## N-carbamoyl-beta-alanine amidohydrolase/allantoine amidohydrolase 2 (hyuC), Pseudomonas putida [Q88FQ3]

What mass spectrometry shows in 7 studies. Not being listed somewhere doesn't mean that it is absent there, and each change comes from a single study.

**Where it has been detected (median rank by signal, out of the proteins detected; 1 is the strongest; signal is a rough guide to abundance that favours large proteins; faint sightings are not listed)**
* cultured cells [no. 320 of 2100 (7 studies, 16 to 1200)]

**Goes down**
* engineered Pseudomonas putida KT2440 strain grown in M9 minimal medium | L-malate added to D-alanine vs D-alanine alone | 3.4× (n=3)
* Pseudomonas putida KT2440 strain HGL0496 cultured in M9 glucose medium | isoprenol vs no isoprenol | 2.6× (n=3)
* Pseudomonas putida KT2440 strain HGL0500 cultured in M9 glucose medium | isoprenol vs no isoprenol | 3.2× (n=3)
* Pseudomonas putida KT2440 strain HGL0638 cultured in M9 glucose medium | isoprenol vs no isoprenol | 3.3× (n=3)
* Pseudomonas putida KT2440 strain HGL0640 cultured in M9 glucose medium | isoprenol vs no isoprenol | 5.6× (n=3)
* Pseudomonas putida KT2440 cells in early exponential growth | 30 mM NaF vs no NaF in PP_3125 deletion | 1.7× (n=3)
* Pseudomonas putida KT2440 cells | 50 uM PQQ vs DMSO, start-phase culture | 1.8× (n=4)